Title: Neurospora crassa Ribosome production factor 2 homolog (NCU08595) [Q7SCN3]

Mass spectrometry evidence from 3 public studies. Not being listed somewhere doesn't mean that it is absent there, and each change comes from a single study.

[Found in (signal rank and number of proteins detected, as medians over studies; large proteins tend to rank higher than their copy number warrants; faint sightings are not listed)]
mycelium — rank 1800 of 3600 (1 study)
cultured cells — rank 1900 of 3200 (2 studies, 1500 to 2300)
conidia — rank 2100 of 3600 (1 study)